F-box/WD repeat-containing protein 5 (FBXW5), Homo sapiens

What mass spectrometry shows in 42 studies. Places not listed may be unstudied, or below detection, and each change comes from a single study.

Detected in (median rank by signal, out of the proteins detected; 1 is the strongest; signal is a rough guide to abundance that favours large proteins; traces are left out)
thoracic aorta [rank 2700 of 6800 (1 study)]
skeletal muscle [rank 2800 of 5100 (1 study)]
sperm [rank 3400 of 6800 (2 studies, 3000 to 3800)]
colorectal tumor [rank 4500 of 10000 (1 study)]
cultured cancer cells [rank 4100 of 8300 (1 study)]
melanoma cells [rank 4600 of 7400 (1 study)]
A375 cells [rank 5200 of 9000 (1 study)]
fibroblasts (Homo sapiens with Murine respirovirus) [rank 4800 of 7300 (1 study)]
fibroblasts [rank 5000 of 7300 (1 study)]
HCT116 cells [rank 5600 of 9000 (1 study)]
IMR-90 cells [rank 5700 of 8500 (1 study)]
MDA-MB-231 cells [rank 6000 of 9500 (2 studies, 5800 to 6200)]
U2OS cells [rank 5800 of 8700 (1 study)]
LNCaP cells [rank 5900 of 8800 (1 study)]
1321N1 cells [rank 6600 of 11000 (1 study)]
HEK293 cells [rank 5900 of 8700 (1 study)]
LS180 cells [rank 6600 of 11000 (1 study)]
SK-MEL-28 cells [rank 6700 of 11000 (1 study)]
Huh7 cells [rank 7000 of 11000 (1 study)]
head and neck squamous cell carcinoma tumor [rank 6400 of 9200 (1 study)]
MDA-MB-468 cells [rank 7500 of 11000 (1 study)]

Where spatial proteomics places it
cytosol, including cytoskeleton [U251 cells]

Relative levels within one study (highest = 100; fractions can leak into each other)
HCC1419 cells 100, T47D cells 82, BT-20 cells 70, HCC1143 cells 68, down to SUM149PT cells 44

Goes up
human HEK293T cells | MLN4924 (2 µM, 24 h) vs DMSO | 2-fold (n=3)
human hiPSC-derived Ngn2-induced neurons vs human hiPSCs | Ngn2-induced neurons (18 days) vs hiPSCs | 5.8-fold (n=2)
human MCF7 breast cancer cells | long-term estrogen deprivation vs parental regular medium | 1.9-fold (n=3)
human PaTu-8988T pancreatic cancer cells | 5 uM brequinar (24 h) vs DMSO | 1.4-fold (n=3)
human TOV-112D ovarian cancer cells treated with transfection reagent | tRNALeu(TAA) transfection vs no tRNA, both with 100 nM camptothecin | 2-fold (n=3)
human VCaP prostate cancer cells after 2 days in hormone-deprived medium | 1 nM R1881 for 28 h vs DMSO | 1.9-fold (n=3)

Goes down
human HCT-116 colon cancer cells | CB039 (24 h) vs DMSO | 2-fold (n=4)
human HCT-116 colon cancer cells | CB093 (24 h) vs DMSO | 1.9-fold (n=4)
human HEK cells with inducible His-tagged AFG3L2 | doxycycline-induced AFG3L2 E408Q vs uninduced (DMSO) | 1.7-fold (n=5)
human HEK cells with inducible His-tagged SPG7 | doxycycline-induced SPG7 E409Q vs uninduced (DMSO) | 2.3-fold (n=5)
human HT29 colorectal cancer cells | PHD2 and GSTP1 double knockout vs control | 1.6-fold (n=3)
proliferative early-passage human IMR90 lung fibroblasts | DMAG-17 (3 days) vs untreated | quantified only in untreated (n=3)
human induced pluripotent stem cells 201B7 vs human dermal fibroblasts HDF1388 in culture | iPSC 201B7 vs parental dermal fibroblasts | 13-fold (n=3)
human K029A melanoma cells | chronic BRAF-inhibitor resistant vs parental, both DMSO-treated | 2.2-fold (n=3)
human LNCaP cells | compound T (48 h) vs DMSO | 2-fold (n=3)
human MM.1S multiple myeloma cells | E14 (1 µM, 18 h) vs DMSO | 2-fold (n=4)
human PSN1 pancreatic cancer cells | JNJ-64619178 plus indisulam (96 h) vs DMSO | 1.8-fold (n=8)
in vitro differentiated human SGBS adipocytes | 10 µM TBBPA vs DMSO (8 days) | 1.8-fold (n=4)
human U251 glioblastoma cells under continuous temozolomide treatment | temozolomide for 3 days vs untreated | 1.7-fold (n=5)

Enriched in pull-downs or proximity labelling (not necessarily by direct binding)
StcE E447D mucin pull-downs from human Capan-2 pancreatic cancer cell lysate vs human Capan-2 pancreatic cancer cell lysate | StcE E447D pull-down vs unenriched lysate | 440-fold (n=3)
Sid-bait resin pull-downs from human cultured cells | Sid bait pull-down vs resin without bait, untreated cells | quantified only in untreated, Sid (n=3)
Sid-bait resin pull-downs from human cultured cells | Sid bait pull-down vs resin without bait, monensin-treated cells | quantified only in monensin, Sid (n=3)
pull-downs with recombinant AMP-Rlig1 from lysates of human HEK293 Rlig1-knockout cells vs pull-downs with beads alone from lysates of human HEK293 Rlig1-knockout cells | AMP-Rlig1 pull-down vs bead control, menadione-treated cells | 4.3-fold (n=3)
pull-downs with recombinant K57A-Rlig1 from lysates of human HEK293 Rlig1-knockout cells vs pull-downs with beads alone from lysates of human HEK293 Rlig1-knockout cells | K57A-Rlig1 pull-down vs bead control, menadione-treated cells | 4-fold (n=3)
StcE E447D mucin pull-downs from human K562 leukemia cell lysate vs human K562 leukemia cell lysate | StcE E447D pull-down vs unenriched lysate | 510-fold (n=3)

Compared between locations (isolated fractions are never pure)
Homo sapiens CD4+ T cells | nucleus vs cytosol, resting cells | 2.1-fold lower (n=3)
Homo sapiens CD4+ T cells | membrane/organelle fraction vs cytosol, resting cells | 1.8-fold lower (n=3)

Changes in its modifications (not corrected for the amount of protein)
S284 phosphorylation (Q969U6): washed blood platelets from healthy adult volunteers | CRP-XL (10 µg/ml, 5 min) vs resting | 1.3-fold lower (n=5)
S284 phosphorylation (Q969U6): human OVCAR5 ovarian cancer cells | cisplatin for 24 h vs untreated, V5 control cells | 2.2-fold lower (n=4)
S284 phosphorylation (Q969U6): human OVCAR5 ovarian cancer cells | cisplatin for 24 h vs untreated, V5-CT45 cells | 2.3-fold lower (n=4)
S284 phosphorylation (Q969U6): human RPE1 epithelial cells | DYRK1B-SFB overexpression (doxycycline, 36 h) vs DYRK1B control line | 1.8-fold higher (n=2)
S284 phosphorylation (Q969U6): differentiated human SGBS adipocytes at day 12 | 2 µM rosiglitazone vs solvent control | quantified only in rosiglitazone (n=4)
S563 phosphorylation (Q969U6): human ML-1 cells | 10% serum (10 min) vs untreated | 3.7-fold higher (n=4)